# Homo sapiens ASH2L Set1/Ash2 histone methyltransferase complex subunit ASH2 (entries 1 to 210 of 632)

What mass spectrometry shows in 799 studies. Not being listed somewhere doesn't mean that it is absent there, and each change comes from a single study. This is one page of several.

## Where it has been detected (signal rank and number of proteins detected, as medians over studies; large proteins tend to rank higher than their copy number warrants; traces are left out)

* vertebra bone marrow | rank 550 of 5400 (1 study)
* JJN-3 cells | rank 850 of 8400 (1 study)
* T-ALL cells | rank 650 of 4800 (2 studies, 620 to 690)
* LM2 cells | rank 860 of 7400 (1 study)
* embryoid bodies | rank 940 of 7200 (1 study)
* mammary xenograft tumor (Homo sapiens with Mus musculus) | rank 1000 of 8300 (1 study)
* cervical squamous cell carcinoma cells | rank 930 of 6300 (1 study)
* iPSC-derived neuronal cells | rank 1000 of 7600 (1 study)
* NALM-6 cells | rank 1100 of 8100 (1 study)
* urothelial cells (Homo sapiens with BK polyomavirus) | rank 1000 of 7500 (1 study)
* renal proximal tubular epithelial cells (Homo sapiens with BK polyomavirus) | rank 1000 of 7500 (1 study)
* MAST109 cells | rank 1100 of 8700 (1 study)
* NCI-H929 cells | rank 1100 of 8500 (1 study)
* mammary epithelial and breast cancer cell lines | rank 790 of 4300 (1 study)
* urothelial cells | rank 1100 of 7500 (1 study)
* MEL202 R625G-DEG cells | rank 1100 of 7900 (1 study)
* renal proximal tubular epithelial cells | rank 1100 of 7500 (1 study)
* KCNR cells | rank 1200 of 8700 (1 study)
* D283 Med cells | rank 1300 of 9600 (1 study)
* fibroblasts (Homo sapiens with Human betaherpesvirus 5) | rank 1100 of 6900 (1 study)
* stem cell-derived cerebral organoids | rank 1000 of 5600 (1 study)
* pelvis bone marrow | rank 1000 of 5500 (1 study)
* Mast97 cells | rank 1300 of 8700 (1 study)
* HLE-B3 cells | rank 970 of 4600 (1 study)
* TIG-3 cells | rank 1200 of 6700 (1 study)
* H460 cells | rank 1200 of 6500 (1 study)
* MFM223 and MDA-MB-231 cells | rank 1300 of 6900 (1 study)
* double-positive cells | rank 1200 of 5800 (1 study)
* soleus muscle | rank 1200 of 5800 (1 study)
* neurons | rank 1200 of 5800 (1 study)
* Hep3B2.1-7 cells | rank 1300 of 6600 (1 study)
* neuroblastoma cells | rank 960 of 3800 (1 study)
* acute myeloid leukemia cells | rank 1000 of 4300 (1 study)
* HaCaT cells (Homo sapiens with Human alphaherpesvirus 1) | rank 1200 of 5800 (1 study)
* HEL cells | rank 1200 of 5500 (1 study)
* mobilized peripheral blood CD34+ cells | rank 1500 of 8300 (1 study)
* K029A cells | rank 1300 of 6600 (1 study)
* LNCaP AI cells | rank 1400 of 6700 (1 study)
* HEL92.1.7 cells | rank 1300 of 5800 (1 study)
* KBM-7 cells | rank 1500 of 7500 (1 study)
* leukemic stem/progenitor cells | rank 1500 of 7800 (1 study)
* PEO1 cells | rank 1400 of 6300 (1 study)
* THP-1 macrophages (Homo sapiens with Vaccinia virus) | rank 1500 of 7200 (1 study)
* OCI-Ly1 cells | rank 1600 of 7900 (1 study)
* SK-N-BE(2) cells (Homo sapiens with Human alphaherpesvirus 3) | rank 1300 of 5600 (1 study)
* iPSC-derived neural cells | rank 1600 of 8300 (1 study)
* trophectoderm-like cells | rank 1600 of 8600 (1 study)
* BT-20 cells | rank 1600 of 8100 (1 study)
* naive pluripotent stem cells | rank 1200 of 4300 (1 study)
* SNU-423 cells | rank 1500 of 6600 (1 study)
* skin tumor | rank 1500 of 6500 (1 study)
* NCI-H1568 cells | rank 1600 of 7200 (1 study)
* RC-K8 cells | rank 1600 of 7800 (1 study)
* ARPE-19 cells | rank 1700 of 8300 (1 study)
* 1BR3-hTERT cells | rank 1600 of 7400 (1 study)
* Calu-3 cells (Homo sapiens with Severe acute respiratory syndrome coronavirus 2) | rank 1600 of 7400 (4 studies, 900 to 3300)
* Huh7 cells (Homo sapiens with SARS coronavirus) | rank 1500 of 6500 (1 study)
* neural progenitor cells | rank 1600 of 7300 (3 studies, 1200 to 2400)
* CD34+ hematopoietic stem/progenitor cells | rank 1600 of 7000 (1 study)
* OV81.2 cells | rank 1600 of 7200 (1 study)
* intermediate monocytes | rank 1200 of 4100 (1 study)
* TEX cells | rank 1600 of 6800 (1 study)
* peripheral blood mononuclear cells | rank 1500 of 5900 (5 studies, 1400 to 3400)
* K562 cells | rank 1500 of 5900 (23 studies, middle half 1100 to 1800)
* KG-1a cells | rank 1500 of 6000 (1 study)
* SET-2 cells | rank 1500 of 5900 (1 study)
* LP-1 cells | rank 1800 of 8100 (1 study)
* cultured breast cell line | rank 1700 of 6900 (1 study)
* embryonic stem cells | rank 1700 of 7200 (5 studies, 1100 to 2400)
* ME-1 cells | rank 1500 of 5800 (1 study)
* SeAx cells | rank 1200 of 3500 (1 study)
* giant cell tumor of bone cells | rank 1700 of 7000 (1 study)
* fibroblasts (Homo sapiens with human cytomegalovirus) | rank 1700 of 6600 (1 study)
* A673 cells | rank 1600 of 5900 (2 studies, 1300 to 1900)
* skeletal muscle fibers | rank 1200 of 3200 (1 study)
* prostate cancer cells | rank 1900 of 8400 (2 studies, 1300 to 2500)
* SNU-C5 cells (Homo sapiens with Escherichia coli) | rank 2000 of 9100 (1 study)
* telencephalic organoids | rank 1600 of 5900 (1 study)
* lymphoma cell lines | rank 2000 of 9100 (1 study)
* Merkel cell carcinoma xenograft tumor (Homo sapiens with Mus musculus) | rank 2200 of 11000 (1 study)
* Huh7 cells (Homo sapiens with MERS coronavirus) | rank 1800 of 6900 (1 study)
* SNU-C5 cells | rank 1900 of 8000 (1 study)
* HBLAK cells | rank 1100 of 2400 (1 study)
* KG-1 cells | rank 1700 of 6000 (1 study)
* OV231 cells | rank 1800 of 7200 (1 study)
* N/TERT-1 keratinocytes | rank 1800 of 6900 (1 study)
* VCaP cells | rank 1700 of 6300 (2 studies, 1500 to 2000)
* hCMEC/D3 cells | rank 1600 of 5500 (2 studies, 610 to 2600)
* KM12SM cells | rank 1800 of 6700 (1 study)
* SF188 cells | rank 1200 of 2800 (1 study)
* HFFF-TERT fibroblasts (Homo sapiens with Human betaherpesvirus 5) | rank 1900 of 7000 (2 studies, 1400 to 2400)
* osteosarcoma cells | rank 1900 of 7100 (1 study)
* testis | rank 1700 of 5700 (1 study)
* C-28/I2 cells | rank 1400 of 3800 (1 study)
* hESC-derived organoids | rank 1900 of 7200 (1 study)
* memory T cells | rank 1700 of 5500 (1 study)
* pleura | rank 1700 of 5500 (1 study)
* HFFF-TERT fibroblasts | rank 1900 of 6900 (2 studies, 1600 to 2200)
* GP2d cells | rank 1800 of 6200 (1 study)
* A549-hACE2 cells (Homo sapiens with Severe acute respiratory syndrome coronavirus 2) | rank 1900 of 6700 (1 study)
* RS4;11 cells | rank 1700 of 5800 (1 study)
* NT2-D1 cells | rank 1600 of 4800 (1 study)
* AML cells | rank 1800 of 5800 (4 studies, 870 to 2800)
* luminal progenitor cells | rank 1800 of 5800 (1 study)
* neural stem cells | rank 2100 of 8400 (2 studies, 1800 to 2400)
* A549-hACE2 cells | rank 1900 of 6700 (1 study)
* OVCAR-8 cells | rank 1800 of 6300 (2 studies, 1800 to 1900)
* naive T cells | rank 1700 of 5400 (1 study)
* medulloblastoma | rank 2000 of 7700 (2 studies, 1600 to 2500)
* Ewing sarcoma xenograft tumors (Homo sapiens with Mus musculus) | rank 1700 of 5600 (1 study)
* midbrain organoids | rank 1900 of 6300 (1 study)
* ERα-CALUX cells | rank 1600 of 4700 (1 study)
* PL-21 cells | rank 1800 of 5700 (1 study)
* A-498 cells | rank 2000 of 7400 (1 study)
* HFFF-TERT fibroblasts (Homo sapiens with Vaccinia virus) | rank 2000 of 6900 (2 studies, 1700 to 2200)
* NB4 cells | rank 1700 of 4900 (2 studies, 1400 to 1900)
* ML-2 cells | rank 1800 of 5800 (1 study)
* ventricular zone | rank 1200 of 2600 (1 study)
* JeKo-1 cells | rank 1800 of 5500 (1 study)
* brain organoids (Homo sapiens with Oropouche virus) | rank 1700 of 5200 (1 study)
* HT-1080 cells | rank 2200 of 8500 (2 studies, 2000 to 2500)
* CD8+ CAR-T cells | rank 1900 of 6400 (1 study)
* OPM-2 cells | rank 2200 of 8100 (1 study)
* A549 cells (Homo sapiens with Influenza A virus) | rank 2200 of 8600 (3 studies, 930 to 4600)
* SK-N-BE(2) cells | rank 2000 of 6600 (2 studies, 1200 to 2700)
* iPSC-derived cardiac cells | rank 2000 of 6800 (1 study)
* EOL-1 cells | rank 1900 of 5900 (1 study)
* SH-SY5Y cells | rank 2100 of 7500 (12 studies, middle half 1400 to 2500)
* iPSC-derived astrocytes (Homo sapiens with JC polyomavirus) | rank 2100 of 7600 (1 study)
* peripheral blood leukocytes | rank 1600 of 4100 (1 study)
* ovarian clear cell carcinoma cells | rank 1900 of 6100 (1 study)
* osteoblasts | rank 2100 of 7100 (1 study)
* MOLM-13 cells | rank 1900 of 5800 (3 studies, 1400 to 3000)
* KM12L4a cells | rank 1900 of 5600 (1 study)
* EBC-1 cells | rank 2100 of 7100 (1 study)
* LS180 cells | rank 2600 of 11000 (1 study)
* induced pluripotent stem cells | rank 2200 of 7500 (16 studies, middle half 1600 to 2700)
* MM6 cells | rank 1900 of 5900 (1 study)
* CD4+CCR6+ T cells | rank 1800 of 5000 (1 study)
* gastric cancer cell lines | rank 2200 of 7500 (1 study)
* HFFF-TERT fibroblasts (Homo sapiens with human cytomegalovirus) | rank 1900 of 5800 (1 study)
* neutrophils | rank 1600 of 3900 (2 studies, 890 to 2300)
* peripheral blood leukemia cells | rank 1900 of 5600 (3 studies, 1700 to 1900)
* Huh7 cells | rank 2200 of 7500 (8 studies, middle half 1800 to 2600)
* Ishikawa cells | rank 1900 of 5400 (2 studies, 1400 to 2300)
* WaGa cells (Homo sapiens with Merkel cell polyomavirus) | rank 1600 of 4200 (1 study)
* iPSC-derived midbrain progenitor cells | rank 2100 of 6700 (1 study)
* differentiated neural progenitor cells | rank 2000 of 5900 (1 study)
* UT-7 cells | rank 2000 of 5900 (1 study)
* bone marrow plasma cells | rank 2000 of 5900 (1 study)
* NCI-H660 cells | rank 2500 of 9500 (1 study)
* VL-17A cells | rank 2000 of 6100 (1 study)
* lung microvascular endothelial cells | rank 1800 of 4600 (1 study)
* fibroblasts (Homo sapiens with Murine respirovirus) | rank 2200 of 7300 (1 study)
* mesenchymal stem cells | rank 2200 of 6900 (2 studies, 1100 to 3200)
* SEM cells | rank 2400 of 8100 (1 study)
* PLB-985 cells | rank 2000 of 5900 (1 study)
* fibroblasts | rank 2200 of 7300 (3 studies, 1800 to 3000)
* 293T cells | rank 2300 of 7600 (1 study)
* A549 cells (Homo sapiens with Severe acute respiratory syndrome coronavirus 2) | rank 2000 of 5500 (2 studies, 1500 to 2400)
* MCF7 and T47D cells | rank 2300 of 7400 (1 study)
* Kasumi-1 cells | rank 1800 of 4500 (3 studies, 1700 to 2000)
* SKM-1 cells | rank 2000 of 6000 (1 study)
* SW480 cells | rank 2200 of 6900 (7 studies, 1200 to 4000)
* iPS cells | rank 1600 of 3800 (4 studies, 1500 to 3400)
* 293T cells (Homo sapiens with Severe acute respiratory syndrome coronavirus 2) | rank 2300 of 7600 (1 study)
* lung | rank 2600 of 9800 (2 studies, 2400 to 2900)
* HMC3 cells | rank 2400 of 8100 (2 studies, 2200 to 2500)
* pancreas | rank 2100 of 6200 (1 study)
* GAMG cells | rank 2200 of 7000 (2 studies, 2100 to 2300)
* peripheral blood AML blasts | rank 2000 of 5500 (1 study)
* OECM-1 cells | rank 2200 of 6700 (1 study)
* MRC-5 cells (Homo sapiens with Simian adenovirus Y25 with Severe acute respiratory syndrome coronavirus 2) | rank 2100 of 5900 (1 study)
* Huh7 cells (Homo sapiens with Severe acute respiratory syndrome coronavirus 2) | rank 2100 of 5900 (2 studies, 2000 to 2100)
* CD34+ bone marrow cells | rank 1700 of 4100 (1 study)
* SIG-M5 cells | rank 2100 of 5800 (1 study)
* U2OS cells | rank 2200 of 6500 (14 studies, middle half 1900 to 2700)
* OVCAR-3 cells | rank 2500 of 8700 (2 studies, 1500 to 3600)
* MOLT-4 cells | rank 2000 of 5600 (2 studies)
* MV4-11 cells | rank 2200 of 6300 (6 studies, 1600 to 2500)
* pancreatic neuroendocrine neoplasm | rank 2300 of 7000 (1 study)
* Ramos cells | rank 2200 of 6600 (3 studies, 2000 to 3100)
* iPSC-derived cardiomyocytes | rank 2200 of 6200 (5 studies, 1800 to 3300)
* Jurkat cells | rank 2200 of 6500 (14 studies, middle half 1900 to 2600)
* CD4+ T cells | rank 2400 of 7700 (3 studies, 1800 to 2500)
* iPSC-derived retinal pigment epithelium | rank 2400 of 7600 (1 study)
* BT-549 cells | rank 2300 of 7000 (3 studies, 1400 to 2400)
* BE(2)-C cells | rank 2400 of 7400 (1 study)
* AMO-1 cells | rank 2000 of 5300 (1 study)
* 1411H cells | rank 1300 of 2100 (1 study)
* MDA-MB-468 cells | rank 2300 of 6700 (3 studies, 1500 to 2500)
* pancreatic duct-like organoids | rank 2000 of 5200 (2 studies, 1600 to 2400)
* U937 cells | rank 2000 of 5400 (6 studies, 1000 to 2200)
* HAP1 cells | rank 2300 of 7100 (10 studies, middle half 2100 to 3000)
* medulloblastoma tumor | rank 2500 of 8300 (1 study)
* HaCaT cells | rank 2300 of 7100 (4 studies, 1200 to 4000)
* PNT1A cells | rank 2000 of 5300 (1 study)
* Calu-3 cells | rank 2400 of 7400 (2 studies, 1500 to 3400)
* MCF-7 cells | rank 2200 of 6400 (20 studies, middle half 1500 to 2400)
* SW620 cells | rank 2300 of 6700 (4 studies, 1100 to 3300)
* MKL-1 cells (Homo sapiens with Merkel cell polyomavirus) | rank 1800 of 3900 (1 study)
* U1 cells (Homo sapiens with Human immunodeficiency virus 1) | rank 2300 of 6400 (1 study)
* PeTa cells | rank 1700 of 3700 (1 study)
* SW1710 cells | rank 1400 of 2500 (1 study)
* imBMEP-A cells | rank 1700 of 3500 (1 study)
* SK-MEL-28 cells | rank 2400 of 7000 (2 studies, 1900 to 2900)
* OCI-AML2 cells | rank 2100 of 5200 (2 studies, 1800 to 2400)
* glioblastoma cells | rank 2300 of 6400 (5 studies, 1500 to 5900)
* iPSC-derived cardioids | rank 1900 of 4600 (1 study)
* spleen | rank 1600 of 3200 (1 study)